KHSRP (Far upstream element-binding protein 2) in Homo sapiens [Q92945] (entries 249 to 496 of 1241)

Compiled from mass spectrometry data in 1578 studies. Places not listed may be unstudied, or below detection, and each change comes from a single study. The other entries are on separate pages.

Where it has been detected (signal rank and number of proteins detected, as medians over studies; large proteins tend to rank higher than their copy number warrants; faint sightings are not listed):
VM-Cub-1 cells [no. 170 of 2400 (1 study)]
iPSC-derived myoblasts [no. 260 of 5700 (1 study)]
aortic smooth muscle cells [no. 250 of 5300 (1 study)]
NCH82 cells [no. 180 of 2600 (1 study)]
SK-N-SH cells [no. 200 of 3300 (1 study)]
hepatocyte-like cells [no. 200 of 3300 (1 study)]
MDA-MB-231 cells [no. 220 of 4100 (40 studies, middle half 120 to 310)]
neurons [no. 260 of 5800 (1 study)]
HFFF-TERT fibroblasts [no. 290 of 6900 (2 studies, 240 to 340)]
trophoblast stem cells [no. 250 of 5200 (2 studies, 150 to 360)]
SW1710 cells [no. 180 of 2500 (1 study)]
T24 cells [no. 230 of 4400 (4 studies, 130 to 310)]
MKL-1 cells (Homo sapiens with Merkel cell polyomavirus) [no. 220 of 3900 (1 study)]
peripheral blood AML blasts [no. 260 of 5500 (1 study)]
OECM-1 cells [no. 290 of 6700 (1 study)]
HFFF-TERT fibroblasts (Homo sapiens with Vaccinia virus) [no. 300 of 6900 (2 studies, 260 to 340)]
RCC4 cells [no. 280 of 6300 (1 study)]
nasal epithelium ALI culture [no. 230 of 4300 (1 study)]
WM239A cells [no. 300 of 7200 (1 study)]
glioma stem cells [no. 300 of 7000 (3 studies, 170 to 990)]
NBL-S cells [no. 230 of 3900 (1 study)]
BPH1 cells [no. 140 of 1600 (1 study)]
skin tumor [no. 300 of 6500 (1 study)]
THP-1 macrophages (Homo sapiens with Vaccinia virus) [no. 310 of 7200 (1 study)]
nasal epithelium ALI culture (Homo sapiens with Severe acute respiratory syndrome coronavirus 2) [no. 240 of 4300 (1 study)]
OMM2.5 cells [no. 210 of 3400 (1 study)]
SK-MEL-2 cells [no. 300 of 6600 (1 study)]
ECRF24 cells [no. 210 of 3300 (1 study)]
A375R cells [no. 280 of 5600 (1 study)]
NLF cells [no. 220 of 3600 (1 study)]
lung airway cells [no. 140 of 1500 (1 study)]
neuroblastoma cells [no. 150 of 1600 (3 studies, 120 to 300)]
double-positive cells [no. 280 of 5800 (1 study)]
neuroepithelial stem cells [no. 210 of 3200 (1 study)]
UPMM2 cells [no. 200 of 3000 (1 study)]
hematopoietic stem cells [no. 220 of 3500 (1 study)]
iPSC-derived retinal pigment epithelium [no. 330 of 7600 (1 study)]
SK-N-SH cells (Homo sapiens with West Nile virus) [no. 210 of 3200 (1 study)]
Ramos cells [no. 250 of 4500 (5 studies, 230 to 370)]
urothelial tumor cells [no. 230 of 3700 (1 study)]
differentiated neurons [no. 220 of 3200 (1 study)]
bone marrow leukemic blasts [no. 180 of 2200 (1 study)]
HUVEC [no. 300 of 6000 (7 studies, 250 to 450)]
pancreatic duct-like organoids [no. 270 of 5200 (2 studies, 180 to 370)]
HMC3 cells [no. 340 of 8100 (2 studies, 190 to 500)]
renal proximal tubular epithelial cells [no. 330 of 7500 (1 study)]
iPS cells [no. 220 of 3400 (5 studies, 120 to 290)]
MDA-MB-231-LM2 cells [no. 290 of 5600 (1 study)]
melanoma tumor [no. 200 of 2700 (1 study)]
small airway [no. 200 of 2600 (1 study)]
H1688 cells [no. 180 of 2200 (1 study)]
A549-hACE2 cells [no. 320 of 6700 (1 study)]
kidney tubules [no. 280 of 5000 (1 study)]
HCA2 fibroblasts [no. 170 of 2000 (1 study)]
RPTEC/TERT1 cells [no. 230 of 3300 (2 studies, 200 to 260)]
prostate cancer cells [no. 270 of 4500 (4 studies, 81 to 360)]
SW620 cells [no. 280 of 5000 (6 studies, 150 to 470)]
HT-29 cells [no. 340 of 7100 (6 studies, 220 to 660)]
renal proximal tubular epithelial cells (Homo sapiens with BK polyomavirus) [no. 340 of 7500 (1 study)]
activated CD4+ T cells [no. 230 of 3400 (1 study)]
honeycomb cyst airway [no. 240 of 3500 (1 study)]
osteosarcoma cells [no. 340 of 7100 (1 study)]
frontal lobe [no. 220 of 3000 (1 study)]
endometrium [no. 250 of 4000 (1 study)]
HFFF2 cells [no. 330 of 6700 (1 study)]
THP-1 cells (Homo sapiens with Mycobacterium marinum) [no. 220 of 3100 (1 study)]
Huh7 cells [no. 320 of 6500 (14 studies, middle half 170 to 360)]
glioblastoma tumor [no. 230 of 3100 (1 study)]
SU.86.86 cells [no. 360 of 7900 (1 study)]
valve interstitial cells [no. 350 of 7600 (1 study)]
U251 cells [no. 300 of 5400 (3 studies, 170 to 340)]
N/TERT-1 keratinocytes [no. 340 of 6900 (1 study)]
H4 cells [no. 290 of 5100 (1 study)]
THP-1 cells (Homo sapiens with Semliki Forest virus) [no. 290 of 4900 (1 study)]
A549-hACE2 cells (Homo sapiens with Severe acute respiratory syndrome coronavirus 2) [no. 330 of 6700 (1 study)]
A-498 cells [no. 300 of 5300 (2 studies, 270 to 330)]
BT40 cells [no. 280 of 4600 (1 study)]
HK-2 cells [no. 280 of 4600 (2 studies, 64 to 500)]
iPSC-derived dopaminergic neurons [no. 390 of 8800 (1 study)]
AsPC-1 cells [no. 260 of 4000 (3 studies, 220 to 540)]
urothelial tumoroids [no. 260 of 3800 (1 study)]
aortic endothelial cells [no. 330 of 6100 (2 studies, 250 to 400)]
hTERT-BJ-5ta fibroblasts [no. 200 of 2300 (1 study)]
PL45 cells [no. 210 of 2500 (1 study)]
astrocytes (Homo sapiens with Severe acute respiratory syndrome coronavirus 2) [no. 310 of 5600 (1 study)]
hTERT RPE-1 cells [no. 350 of 7100 (3 studies, 320 to 360)]
RT-112 cells [no. 210 of 2600 (2 studies, 160 to 260)]
fibroblasts [no. 320 of 5700 (6 studies, 170 to 570)]
metastatic tumor [no. 190 of 2100 (1 study)]
Huh7 cells (Homo sapiens with MERS coronavirus) [no. 350 of 6900 (1 study)]
induced regulatory T cells [no. 250 of 3500 (1 study)]
iPSC-derived cardiomyocyte differentiation culture [no. 280 of 4400 (1 study)]
AC16 cells [no. 340 of 6500 (2 studies, 210 to 470)]
NB4 cells [no. 300 of 4900 (2 studies, 250 to 350)]
epithelium overlying fibroblastic foci [no. 210 of 2500 (1 study)]
KYSE-270 cells [no. 390 of 8300 (1 study)]
HEK293T cells (Homo sapiens with Severe acute respiratory syndrome coronavirus 2) [no. 310 of 5200 (1 study)]
retinal pigment epithelium [no. 360 of 7100 (1 study)]
iPSC-derived endothelial cells [no. 350 of 6700 (1 study)]
leukemic stem/progenitor cells [no. 380 of 7800 (1 study)]
CD8+ CAR-T cells [no. 340 of 6400 (1 study)]
proximal tubular epithelial cells [no. 340 of 6400 (1 study)]
dermal microvascular endothelial cells [no. 350 of 6700 (2 studies, 320 to 390)]
HPNE cells [no. 310 of 4900 (1 study)]
olfactory neuroepithelial cells [no. 240 of 2900 (1 study)]
MAST109 cells [no. 420 of 8700 (1 study)]
ovarian carcinoma [no. 300 of 4400 (1 study)]
pancreatic cancer cell lines [no. 270 of 3500 (1 study)]
HUVEC-CS cells [no. 350 of 5900 (1 study)]
SeAx cells [no. 260 of 3500 (1 study)]
C1R cells [no. 210 of 2200 (1 study)]
LM3 cells [no. 330 of 5300 (1 study)]
regulatory T cells [no. 250 of 3100 (1 study)]
SUM159PT cells [no. 340 of 5600 (6 studies, 93 to 540)]
iPSC-derived midbrain progenitor cells [no. 370 of 6700 (1 study)]
HBEC3-KT cells [no. 310 of 4600 (1 study)]
PNT1A cells [no. 330 of 5300 (1 study)]
TT cells [no. 410 of 8100 (1 study)]
EGI-1 cells [no. 350 of 5800 (1 study)]
colon organoids [no. 270 of 3300 (3 studies, 250 to 390)]
liver sinusoidal endothelial cells [no. 380 of 6800 (1 study)]
A431 cells [no. 360 of 6200 (4 studies, 120 to 840)]
SW480 cells [no. 370 of 6500 (9 studies, middle half 190 to 520)]
cholangiocytes [no. 400 of 7500 (1 study)]
HepAD38 cells [no. 310 of 4400 (1 study)]
A549 cells (Homo sapiens with Simian adenovirus Y25 with Severe acute respiratory syndrome coronavirus 2) [no. 370 of 6400 (1 study)]
Panc-1 cells [no. 340 of 5300 (9 studies, middle half 320 to 430)]
BT-549 cells [no. 360 of 5900 (4 studies, 200 to 700)]
B cells [no. 250 of 2900 (3 studies, 170 to 950)]
HFF-1 cells (Homo sapiens with Human betaherpesvirus 5) [no. 330 of 5100 (1 study)]
ES-2 cells [no. 320 of 4800 (1 study)]
NCI-H1975 cells [no. 340 of 5500 (2 studies, 270 to 420)]
A549 cells [no. 370 of 6200 (33 studies, middle half 280 to 500)]
SET-2 cells [no. 360 of 5900 (1 study)]
SUIT-2 cells [no. 220 of 2300 (2 studies, 220 to 230)]
COR-L24 cells [no. 430 of 8500 (1 study)]
mesangial cells [no. 390 of 6800 (1 study)]
umbilical cord blood [no. 220 of 2200 (1 study)]
HMy2.C1R cells [no. 410 of 7700 (1 study)]
WPMY-1 cells [no. 260 of 3100 (1 study)]
pericytes [no. 380 of 6500 (1 study)]
THP-1 macrophages [no. 270 of 3200 (11 studies, middle half 210 to 420)]
HGEK-16 gingival keratinocytes [no. 260 of 3100 (1 study)]
143B cells [no. 320 of 4500 (1 study)]
cultured cancer cells [no. 440 of 8300 (1 study)]
UMRC-2 cells [no. 240 of 2400 (1 study)]
SK-MEL-239 cells [no. 330 of 4700 (1 study)]
placental villi [no. 270 of 3200 (1 study)]
H1299 cells [no. 410 of 7300 (3 studies, 250 to 1100)]
endothelial colony forming cells [no. 440 of 8300 (1 study)]
melanoma [no. 410 of 7300 (3 studies, 200 to 780)]
KCNR cells [no. 450 of 8700 (1 study)]
BT-474 cells [no. 370 of 5800 (4 studies, 320 to 570)]
A549 cells (Homo sapiens with Human adenovirus C serotype 5) [no. 360 of 5600 (1 study)]
iPSC-derived neural stem cells [no. 190 of 1500 (1 study)]
HaCaT cells [no. 240 of 2500 (9 studies, middle half 230 to 280)]
SW1990 cells [no. 410 of 7000 (1 study)]
midbrain organoids [no. 320 of 4400 (2 studies, 150 to 500)]
breast tumor [no. 280 of 3200 (9 studies, middle half 260 to 410)]
ChiPS4 cells [no. 300 of 3900 (1 study)]
lung endothelial cells [no. 450 of 8500 (1 study)]
induced hepatocytes [no. 380 of 5900 (1 study)]
urothelial cells [no. 430 of 7500 (1 study)]
CHLA-266 cells [no. 260 of 2700 (1 study)]
ACHN cells [no. 290 of 3400 (1 study)]
LPS141 cells [no. 400 of 6600 (1 study)]
H1975 cells [no. 270 of 3000 (1 study)]
H1792 cells [no. 270 of 2900 (1 study)]
NCI-H1568 cells [no. 420 of 7200 (1 study)]
memory T cells [no. 370 of 5500 (1 study)]
brain endothelial cells [no. 460 of 8500 (1 study)]
kidney endothelial cells [no. 460 of 8500 (1 study)]
colorectal adenoma [no. 360 of 5200 (2 studies, 300 to 420)]
testis [no. 310 of 3900 (2 studies, 140 to 490)]
epidermis [no. 250 of 2400 (2 studies, 130 to 370)]
urothelial cells (Homo sapiens with BK polyomavirus) [no. 440 of 7500 (1 study)]
A549 cells (Homo sapiens with Influenza A virus) [no. 430 of 7100 (4 studies, 130 to 510)]
fibroblasts (Homo sapiens with Murine respirovirus) [no. 440 of 7300 (1 study)]
kidney tubular epithelial cells [no. 490 of 9200 (1 study)]
Mast97 cells [no. 480 of 8700 (1 study)]
naive B cells [no. 290 of 3300 (2 studies, 250 to 330)]
AML cells [no. 390 of 5800 (4 studies, 250 to 790)]
HGEK-16 gingival keratinocytes (Homo sapiens with Aggregatibacter aphrophilus) [no. 300 of 3300 (1 study)]
HCT-15 cells [no. 400 of 5900 (2 studies, 54 to 740)]
PC-3 and PC-3M cells [no. 270 of 2600 (1 study)]
nasal mucosa [no. 330 of 4000 (1 study)]
HPDE cells [no. 260 of 2500 (1 study)]
PEO1 cells [no. 410 of 6300 (1 study)]
A673 cells [no. 400 of 5900 (2 studies, 220 to 580)]
iPSC-derived cardiomyocytes [no. 360 of 4600 (8 studies, middle half 240 to 580)]
cartilage chondrocytes [no. 290 of 3100 (1 study)]
trophectoderm stem cells [no. 290 of 3000 (1 study)]
cardiac endothelial cells [no. 480 of 8400 (1 study)]
CD4+CCR6+ T cells [no. 370 of 5000 (1 study)]
skin fibroblasts [no. 330 of 3900 (10 studies, middle half 270 to 470)]
HEL cells [no. 390 of 5500 (1 study)]
brain organoids (Homo sapiens with Oropouche virus) [no. 380 of 5200 (1 study)]
hippocampal graft (Homo sapiens with Mus musculus) [no. 460 of 7600 (1 study)]
naive T cells [no. 390 of 5400 (1 study)]
HSC-6 cells [no. 300 of 3200 (1 study)]
T cells [no. 320 of 3700 (7 studies, 130 to 1600)]
IMR-32 cells [no. 300 of 3200 (1 study)]
HD-MB03 cells [no. 350 of 4300 (2 studies, 330 to 370)]
HepG2 cells [no. 410 of 5800 (21 studies, middle half 230 to 590)]
SF188 cells [no. 280 of 2800 (1 study)]
Ishikawa cells [no. 400 of 5400 (2 studies, 360 to 420)]
iPSC-derived neural stem cells (Homo sapiens with Dengue virus) [no. 210 of 1500 (1 study)]
HT-1080 cells [no. 390 of 5000 (5 studies, 120 to 510)]
umbilical vein endothelial cells [no. 350 of 4100 (6 studies, 250 to 570)]
VCaP cells [no. 430 of 6300 (2 studies, 350 to 520)]
imBMEP-A cells [no. 320 of 3500 (1 study)]
CD3+ T cells [no. 310 of 3100 (1 study)]
SK-MEL-147 cells [no. 490 of 8000 (1 study)]
MCF7 cells [no. 360 of 4200 (37 studies, middle half 270 to 590)]
ReN-derived astrocytes [no. 270 of 2300 (1 study)]
giant cell tumor of bone cells [no. 460 of 7000 (1 study)]
Panc 10.05 cells [no. 410 of 5500 (1 study)]
iPSC-derived neural stem cells (Homo sapiens with Zika virus) [no. 220 of 1500 (1 study)]
bone marrow [no. 350 of 3800 (2 studies, 220 to 480)]
AML blasts [no. 430 of 5800 (2 studies, 190 to 660)]
conventional CD4+ T cells [no. 310 of 3000 (1 study)]
placental villi (Homo sapiens with Zika virus) [no. 320 of 3200 (1 study)]
liver endothelial cells [no. 530 of 8400 (1 study)]
HGEK-16 gingival keratinocytes (Homo sapiens with Aggregatibacter aphrophilus with Aggregatibacter actinomycetemcomitans) [no. 330 of 3300 (1 study)]
MDA-MB-468 cells [no. 430 of 5600 (5 studies, 180 to 650)]
astrocytes [no. 360 of 4000 (3 studies, 130 to 490)]
Caco-2 cells [no. 390 of 4500 (7 studies, 210 to 950)]
skeletal muscle organoids [no. 180 of 920 (1 study)]
pleura [no. 430 of 5500 (1 study)]
GAMG cells [no. 490 of 7000 (2 studies, 280 to 690)]
pancreatic islets [no. 400 of 4700 (3 studies, 220 to 560)]
low-density neutrophils [no. 330 of 3200 (1 study)]
monocytes [no. 320 of 2900 (4 studies, 140 to 650)]
ARPE-19 cells [no. 480 of 6600 (2 studies, 240 to 720)]
A549 cells (Homo sapiens with Severe acute respiratory syndrome coronavirus 2) [no. 380 of 4100 (4 studies, 360 to 880)]
patient-derived glioblastoma cells [no. 380 of 4100 (1 study)]
A549 cells (Homo sapiens with Influenza B virus) [no. 440 of 5300 (1 study)]
C-33 A cells [no. 220 of 1400 (1 study)]
A431/CCKBR cells [no. 350 of 3500 (1 study)]
LGG275 astrocytoma cells [no. 440 of 5300 (1 study)]
MUTZ-3 cells [no. 390 of 4200 (1 study)]
bone marrow stromal stem cells [no. 360 of 3700 (1 study)]
PSN1 cells [no. 570 of 8900 (1 study)]
podocytes [no. 310 of 2700 (2 studies, 290 to 330)]
SW1463 cells [no. 560 of 8600 (1 study)]
peripheral blood mononuclear cells [no. 460 of 5900 (5 studies, 46 to 790)]
U2OS cells [no. 420 of 4800 (20 studies, middle half 320 to 580)]
glioblastoma stem cells [no. 330 of 2900 (2 studies, 260 to 390)]